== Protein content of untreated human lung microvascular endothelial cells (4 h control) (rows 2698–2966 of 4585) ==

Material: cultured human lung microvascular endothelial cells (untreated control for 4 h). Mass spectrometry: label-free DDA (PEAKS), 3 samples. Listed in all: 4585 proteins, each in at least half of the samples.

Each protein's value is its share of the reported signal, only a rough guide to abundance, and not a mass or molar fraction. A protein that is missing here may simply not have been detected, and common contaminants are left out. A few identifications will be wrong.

2698. HMGCS1 Hydroxymethylglutaryl-CoA synthase, cytoplasmic; 62 ppm
2699. PLD3 5'-3' exonuclease PLD3; 62 ppm
2700. HOOK3 Protein Hook homolog 3; 61 ppm
2701. SLC30A1 Proton-coupled zinc antiporter SLC30A1; 61 ppm
2702. ATG5 Autophagy protein 5; 61 ppm
2703. SGSH N-sulphoglucosamine sulphohydrolase; 61 ppm
2704. POGLUT1 Protein O-glucosyltransferase 1; 61 ppm
2705. LANCL1 Glutathione S-transferase LANCL1; 61 ppm
2706. L3HYPDH Trans-3-hydroxy-L-proline dehydratase; 61 ppm
2707. TNS2 Tensin-2; 61 ppm
2708. CD55 Complement decay-accelerating factor; 61 ppm
2709. SNX7 Sorting nexin-7; 61 ppm
2710. TANC1 Protein TANC1; 61 ppm
2711. IGF2BP1 Insulin-like growth factor 2 mRNA-binding protein 1; 61 ppm
2712. STAM2 Signal transducing adapter molecule 2; 61 ppm
2713. COG5 Conserved oligomeric Golgi complex subunit 5; 61 ppm
2714. HYAL2 Hyaluronidase-2; 61 ppm
2715. TTC1 Tetratricopeptide repeat protein 1; 61 ppm
2716. ALDH4A1 Delta-1-pyrroline-5-carboxylate dehydrogenase, mitochondrial; 61 ppm
2717. IFT27 Intraflagellar transport protein 27 homolog; 61 ppm
2718. SNW1 SNW domain-containing protein 1; 61 ppm
2719. IFT25 Intraflagellar transport protein 25 homolog; 61 ppm
2720. CDK4 Cyclin-dependent kinase 4; 61 ppm
2721. EGLN1 Egl nine homolog 1; 61 ppm
2722. SORBS3 Vinexin; 61 ppm
2723. AKAP8L A-kinase anchor protein 8-like; 61 ppm
2724. NDUFA7 NADH dehydrogenase [ubiquinone] 1 alpha subcomplex subunit 7; 61 ppm
2725. MRPL50 Large ribosomal subunit protein mL50; 61 ppm
2726. EIPR1 EARP and GARP complex-interacting protein 1; 61 ppm
2727. AGFG2 Arf-GAP domain and FG repeat-containing protein 2; 60 ppm
2728. CRBN Protein cereblon; 60 ppm
2729. SPATS2 Spermatogenesis-associated serine-rich protein 2; 60 ppm
2730. GLYR1 Glyoxylate reductase 1 homolog; 60 ppm
2731. SACM1L Phosphatidylinositol-3-phosphatase SAC1; 60 ppm
2732. EIF4G3 Eukaryotic translation initiation factor 4 gamma 3; 60 ppm
2733. PCCA Propionyl-CoA carboxylase alpha chain, mitochondrial; 60 ppm
2734. GUSB Beta-glucuronidase; 60 ppm
2735. WDFY3 WD repeat and FYVE domain-containing protein 3; 60 ppm
2736. ANKRD50 Ankyrin repeat domain-containing protein 50; 60 ppm
2737. SNRPE Small nuclear ribonucleoprotein E; 60 ppm
2738. PC Pyruvate carboxylase, mitochondrial; 60 ppm
2739. RBM15 RNA-binding protein 15; 60 ppm
2740. PPP3R1 Calcineurin subunit B type 1; 60 ppm
2741. CDC37 Hsp90 co-chaperone Cdc37; 60 ppm
2742. CSTF2 Cleavage stimulation factor subunit 2; 60 ppm
2743. CD2BP2 CD2 antigen cytoplasmic tail-binding protein 2; 60 ppm
2744. TAP1 Antigen peptide transporter 1; 60 ppm
2745. OSBPL11 Oxysterol-binding protein-related protein 11; 60 ppm
2746. EMC3 ER membrane protein complex subunit 3; 60 ppm
2747. DNAAF5 Dynein axonemal assembly factor 5; 60 ppm
2748. MARCHF5 E3 ubiquitin-protein ligase MARCHF5; 60 ppm
2749. PTGFRN Prostaglandin F2 receptor negative regulator; 59 ppm
2750. CSTF3 Cleavage stimulation factor subunit 3; 59 ppm
2751. UBQLN2 Ubiquilin-2; 59 ppm
2752. SMTN Smoothelin; 59 ppm
2753. BCS1L Mitochondrial chaperone BCS1; 59 ppm
2754. ANKLE2 Ankyrin repeat and LEM domain-containing protein 2; 59 ppm
2755. HSPA6 Heat shock 70 kDa protein 6; 59 ppm
2756. PSIP1 PC4 and SFRS1-interacting protein; 59 ppm
2757. UTP14A U3 small nucleolar RNA-associated protein 14 homolog A; 59 ppm
2758. MICAL1 [F-actin]-monooxygenase MICAL1; 59 ppm
2759. VRK2 Serine/threonine-protein kinase VRK2; 59 ppm
2760. AFAP1 Actin filament-associated protein 1; 59 ppm
2761. DIP2B Disco-interacting protein 2 homolog B; 59 ppm
2762. CD46 Membrane cofactor protein; 59 ppm
2763. CRYL1 Lambda-crystallin homolog; 59 ppm
2764. DDX23 Probable ATP-dependent RNA helicase DDX23; 59 ppm
2765. METTL1 tRNA (guanine-N(7)-)-methyltransferase; 59 ppm
2766. SEH1L Nucleoporin SEH1; 59 ppm
2767. CRYZ Quinone oxidoreductase; 59 ppm
2768. H1-10 Histone H1.10; 59 ppm
2769. ABLIM1 Actin-binding LIM protein 1; 59 ppm
2770. STARD4 StAR-related lipid transfer protein 4; 59 ppm
2771. ELAPOR2 Endosome/lysosome-associated apoptosis and autophagy regulator family member 2; 59 ppm
2772. ARSA Arylsulfatase A; 59 ppm
2773. BAG5 BAG family molecular chaperone regulator 5; 59 ppm
2774. IVD Isovaleryl-CoA dehydrogenase, mitochondrial; 59 ppm
2775. ATP6V1F V-type proton ATPase subunit F; 59 ppm
2776. CCNY Cyclin-Y; 59 ppm
2777. SHC1 SHC-transforming protein 1; 58 ppm
2778. CLN6 Ceroid-lipofuscinosis neuronal protein 6; 58 ppm
2779. HTATIP2 Protein HTATIP2; 58 ppm
2780. TRIM22 E3 ubiquitin-protein ligase TRIM22; 58 ppm
2781. IBA57 Iron-sulfur cluster assembly factor IBA57, mitochondrial; 58 ppm
2782. DNASE1L1 Deoxyribonuclease-1-like 1; 58 ppm
2783. GOSR2 Golgi SNAP receptor complex member 2; 58 ppm
2784. AIP AH receptor-interacting protein; 58 ppm
2785. NDUFA2 NADH dehydrogenase [ubiquinone] 1 alpha subcomplex subunit 2; 58 ppm
2786. ACSL1 Long-chain-fatty-acid--CoA ligase 1; 58 ppm
2787. CYP20A1 Cytochrome P450 20A1; 58 ppm
2788. RCN3 Reticulocalbin-3; 58 ppm
2789. BIN3 Bridging integrator 3; 58 ppm
2790. TRIM26 Tripartite motif-containing protein 26; 58 ppm
2791. MED24 Mediator complex subunit 24; 58 ppm
2792. UBE4B Ubiquitin conjugation factor E4 B; 58 ppm
2793. CUTA Protein CutA; 58 ppm
2794. DNMT1 DNA (cytosine-5)-methyltransferase; 58 ppm
2795. ERLIN2 Erlin-2; 58 ppm
2796. SEC24B Protein transport protein Sec24B; 58 ppm
2797. MMP1 Interstitial collagenase; 58 ppm
2798. FCHO2 F-BAR domain only protein 2; 58 ppm
2799. TRADD Tumor necrosis factor receptor type 1-associated DEATH domain protein; 58 ppm
2800. PFDN2 Prefoldin subunit 2; 57 ppm
2801. PNKP Bifunctional polynucleotide phosphatase/kinase; 57 ppm
2802. AMPD2 AMP deaminase 2; 57 ppm
2803. SPCS1 Microsomal signal peptidase 12 kDa subunit; 57 ppm
2804. SNRNP40 U5 small nuclear ribonucleoprotein 40 kDa protein; 57 ppm
2805. OSGEP tRNA N6-adenosine threonylcarbamoyltransferase; 57 ppm
2806. RAB3B Ras-related protein Rab-3B; 57 ppm
2807. POLR3D DNA-directed RNA polymerase III subunit RPC4; 57 ppm
2808. UPF3B Regulator of nonsense transcripts 3B; 57 ppm
2809. ISG20 Interferon-stimulated gene 20 kDa protein; 57 ppm
2810. NOP9 Nucleolar protein 9; 57 ppm
2811. INPP5K Inositol polyphosphate 5-phosphatase K; 57 ppm
2812. TYK2 Tyrosine-protein kinase; 57 ppm
2813. NDUFS8 NADH dehydrogenase [ubiquinone] iron-sulfur protein 8, mitochondrial; 57 ppm
2814. NDUFB8 NADH dehydrogenase [ubiquinone] 1 beta subcomplex subunit 8, mitochondrial; 57 ppm
2815. NOL9 Polynucleotide 5'-hydroxyl-kinase NOL9; 57 ppm
2816. NMRAL1 NmrA-like family domain-containing protein 1; 57 ppm
2817. POTEJ POTE ankyrin domain family member J; 57 ppm
2818. WDR11 WD repeat-containing protein 11; 57 ppm
2819. MRPL46 Large ribosomal subunit protein mL46; 57 ppm
2820. PUS7 Pseudouridylate synthase 7 homolog; 57 ppm
2821. SRSF4 Serine/arginine-rich splicing factor 4; 57 ppm
2822. PLAU Urokinase-type plasminogen activator; 57 ppm
2823. SIN3A Paired amphipathic helix protein Sin3a; 57 ppm
2824. MRC2 C-type mannose receptor 2; 56 ppm
2825. CHKB Choline/ethanolamine kinase; 56 ppm
2826. SMARCC1 SWI/SNF complex subunit SMARCC1; 56 ppm
2827. CLASP2 CLIP-associating protein 2; 56 ppm
2828. UBXN7 UBX domain-containing protein 7; 56 ppm
2829. TOR1A Torsin-1A; 56 ppm
2830. FAM118B Protein FAM118B; 56 ppm
2831. RMDN1 Regulator of microtubule dynamics protein 1; 56 ppm
2832. VPS37B Vacuolar protein sorting-associated protein 37B; 56 ppm
2833. WDR75 WD repeat-containing protein 75; 56 ppm
2834. LSM4 U6 snRNA-associated Sm-like protein LSm4; 56 ppm
2835. MRPS22 Small ribosomal subunit protein mS22; 56 ppm
2836. LRRFIP2 Leucine-rich repeat flightless-interacting protein 2; 56 ppm
2837. DOHH Deoxyhypusine hydroxylase; 56 ppm
2838. UBL5 Ubiquitin-like protein 5; 56 ppm
2839. ASCC1 Activating signal cointegrator 1 complex subunit 1; 56 ppm
2840. ZFR Zinc finger RNA-binding protein; 56 ppm
2841. HDGFL3 Hepatoma-derived growth factor-related protein 3; 56 ppm
2842. SYAP1 Synapse-associated protein 1; 56 ppm
2843. PBDC1 Protein PBDC1; 56 ppm
2844. SLC33A1 Acetyl-coenzyme A transporter 1; 56 ppm
2845. MRPS25 Small ribosomal subunit protein mS25; 56 ppm
2846. PPP1R21 Protein phosphatase 1 regulatory subunit 21; 56 ppm
2847. STRIP1 Striatin-interacting protein 1; 56 ppm
2848. GNL3 Guanine nucleotide-binding protein-like 3; 56 ppm
2849. ETFDH Electron transfer flavoprotein-ubiquinone oxidoreductase; 56 ppm
2850. ECI1 Enoyl-CoA delta isomerase 1, mitochondrial; 56 ppm
2851. GRB10 Growth factor receptor-bound protein 10; 56 ppm
2852. GFAP Glial fibrillary acidic protein; 56 ppm
2853. PPIG Peptidyl-prolyl cis-trans isomerase G; 56 ppm
2854. CCDC93 Coiled-coil domain-containing protein 93; 56 ppm
2855. PAK4 Serine/threonine-protein kinase PAK 4; 56 ppm
2856. RTN4 Reticulon; 56 ppm
2857. TKFC Triokinase/FMN cyclase; 55 ppm
2858. UBLCP1 Ubiquitin-like domain-containing CTD phosphatase 1; 55 ppm
2859. NOC2L Nucleolar complex protein 2 homolog; 55 ppm
2860. FAH Fumarylacetoacetase; 55 ppm
2861. CDC23 Cell division cycle protein 23 homolog; 55 ppm
2862. AARS1 Alanine--tRNA ligase; 55 ppm
2863. SNF8 Vacuolar-sorting protein SNF8; 55 ppm
2864. LLGL1 Lethal(2) giant larvae protein homolog 1; 55 ppm
2865. WASHC3 WASH complex subunit 3; 55 ppm
2866. PITPNB Phosphatidylinositol transfer protein beta isoform; 55 ppm
2867. FBXO22 F-box only protein 22; 55 ppm
2868. MCCC2 Methylcrotonoyl-CoA carboxylase beta chain, mitochondrial; 55 ppm
2869. PELP1 Modulator of non-genomic activity of estrogen receptor; 55 ppm
2870. GDF15 Growth/differentiation factor 15; 55 ppm
2871. MRPL53 Large ribosomal subunit protein mL53; 55 ppm
2872. LMCD1 LIM and cysteine-rich domains protein 1; 55 ppm
2873. ACTN2 Alpha-actinin-2; 55 ppm
2874. MFGE8 Lactadherin; 55 ppm
2875. MAK16 Protein MAK16 homolog; 55 ppm
2876. APOOL MICOS complex subunit MIC27; 55 ppm
2877. RHOT1 Mitochondrial Rho GTPase; 55 ppm
2878. CPSF2 Cleavage and polyadenylation specificity factor subunit 2; 55 ppm
2879. EHMT1 Histone-lysine N-methyltransferase EHMT1; 55 ppm
2880. SUGP1 SURP and G-patch domain-containing protein 1; 55 ppm
2881. TMEM70 Transmembrane protein 70, mitochondrial; 55 ppm
2882. EPN1 Epsin-1; 55 ppm
2883. EXOSC8 Exosome complex component RRP43; 55 ppm
2884. OGT UDP-N-acetylglucosamine--peptide N-acetylglucosaminyltransferase 110 kDa subunit; 55 ppm
2885. MIPEP Mitochondrial intermediate peptidase; 55 ppm
2886. GGA2 ADP-ribosylation factor-binding protein GGA2; 55 ppm
2887. GCLC Glutamate--cysteine ligase catalytic subunit; 54 ppm
2888. RAP2B Ras-related protein Rap-2b; 54 ppm
2889. MORF4L1 Mortality factor 4-like protein 1; 54 ppm
2890. ACYP1 Acylphosphatase-1; 54 ppm
2891. MSH2 DNA mismatch repair protein Msh2; 54 ppm
2892. MAN2C1 Alpha-mannosidase 2C1; 54 ppm
2893. MMUT Methylmalonyl-CoA mutase, mitochondrial; 54 ppm
2894. NT5C2 Cytosolic purine 5'-nucleotidase; 54 ppm
2895. IPO11 Importin-11; 54 ppm
2896. RBBP9 Serine hydrolase RBBP9; 54 ppm
2897. LRRC57 Leucine-rich repeat-containing protein 57; 54 ppm
2898. EDC3 Enhancer of mRNA-decapping protein 3; 54 ppm
2899. CHCHD2 Coiled-coil-helix-coiled-coil-helix domain-containing protein 2; 54 ppm
2900. CPD Carboxypeptidase D; 54 ppm
2901. DHRS4 Dehydrogenase/reductase SDR family member 4; 54 ppm
2902. EXOC3 Exocyst complex component 3; 54 ppm
2903. COMMD9 COMM domain-containing protein 9; 54 ppm
2904. VCAN Versican core protein; 54 ppm
2905. TCIRG1 V-type proton ATPase 116 kDa subunit a 3; 54 ppm
2906. CETN2 Centrin-2; 54 ppm
2907. LARP7 La-related protein 7; 54 ppm
2908. PPP1R2 Protein phosphatase inhibitor 2; 54 ppm
2909. GIMAP7 GTPase IMAP family member 7; 54 ppm
2910. AFAP1L1 Actin filament-associated protein 1-like 1; 54 ppm
2911. SRSF10 Serine/arginine-rich-splicing factor 10; 54 ppm
2912. THOC3 THO complex subunit 3; 54 ppm
2913. FBLN1 Fibulin-1; 54 ppm
2914. RABGAP1L Rab GTPase-activating protein 1-like; 54 ppm
2915. SLC27A4 Long-chain fatty acid transport protein 4; 54 ppm
2916. FXR2 RNA-binding protein FXR2; 54 ppm
2917. USP4 Ubiquitin carboxyl-terminal hydrolase 4; 54 ppm
2918. UCK2 Uridine/cytidine kinase; 53 ppm
2919. UQCRFS1 Cytochrome b-c1 complex subunit Rieske, mitochondrial; 53 ppm
2920. THOC7 THO complex subunit 7; 53 ppm
2921. BYSL Bystin; 53 ppm
2922. LZTFL1 Leucine zipper transcription factor-like protein 1; 53 ppm
2923. MRPL9 Large ribosomal subunit protein bL9m; 53 ppm
2924. ATP1A2 Sodium/potassium-transporting ATPase subunit alpha; 53 ppm
2925. IRGQ Immunity-related GTPase family Q protein; 53 ppm
2926. BPHL Serine hydrolase BPHL; 53 ppm
2927. CC2D1A Coiled-coil and C2 domain-containing protein 1A; 53 ppm
2928. NEXN Nexilin; 53 ppm
2929. SELENOH Selenoprotein H; 53 ppm
2930. MAP2K3 Dual specificity mitogen-activated protein kinase kinase 3; 53 ppm
2931. UBFD1 Ubiquitin domain-containing protein UBFD1; 53 ppm
2932. THYN1 Thymocyte nuclear protein 1; 53 ppm
2933. SYVN1 E3 ubiquitin-protein ligase synoviolin; 53 ppm
2934. MIEN1 Migration and invasion enhancer 1; 53 ppm
2935. ERCC3 General transcription and DNA repair factor IIH helicase/translocase subunit XPB; 53 ppm
2936. P3H4 Endoplasmic reticulum protein SC65; 53 ppm
2937. NMD3 60S ribosomal export protein NMD3; 53 ppm
2938. WDR6 tRNA (34-2'-O)-methyltransferase regulator WDR6; 53 ppm
2939. SH3GLB2 Endophilin-B2; 53 ppm
2940. MRPL3 39S ribosomal protein L3, mitochondrial; 53 ppm
2941. VEPH1 Ventricular zone-expressed PH domain-containing protein homolog 1; 53 ppm
2942. CLCC1 Chloride channel CLIC-like protein 1; 53 ppm
2943. CCDC43 Coiled-coil domain-containing protein 43; 53 ppm
2944. LARP4 La-related protein 4; 53 ppm
2945. MRPS33 28S ribosomal protein S33, mitochondrial; 53 ppm
2946. RPAP3 RNA polymerase II-associated protein 3; 53 ppm
2947. NAT10 RNA cytidine acetyltransferase; 52 ppm
2948. VTA1 Vacuolar protein sorting-associated protein VTA1 homolog; 52 ppm
2949. GIGYF2 GRB10-interacting GYF protein 2; 52 ppm
2950. MT-ND4 NADH-ubiquinone oxidoreductase chain 4; 52 ppm
2951. PPIC Peptidyl-prolyl cis-trans isomerase C; 52 ppm
2952. TRA2A Transformer-2 protein homolog alpha; 52 ppm
2953. SIRT2 NAD-dependent protein deacetylase sirtuin-2; 52 ppm
2954. PRPF31 Pre-mRNA-processing factor 31; 52 ppm
2955. CCDC9B Coiled-coil domain-containing protein 9B; 52 ppm
2956. EMILIN1 EMILIN-1; 52 ppm
2957. ATM Serine-protein kinase ATM; 52 ppm
2958. VPS53 Vacuolar protein sorting-associated protein 53 homolog; 52 ppm
2959. TRAPPC6B Trafficking protein particle complex subunit 6B; 52 ppm
2960. COG3 Conserved oligomeric Golgi complex subunit 3; 52 ppm
2961. WTAP Pre-mRNA-splicing regulator WTAP; 52 ppm
2962. CACNA2D1 Voltage-dependent calcium channel subunit alpha-2/delta-1; 52 ppm
2963. PTPRF Receptor-type tyrosine-protein phosphatase F; 52 ppm
2964. ZNF638 Zinc finger protein 638; 52 ppm
2965. GID8 Glucose-induced degradation protein 8 homolog; 52 ppm
2966. RPF2 Ribosome production factor 2 homolog; 52 ppm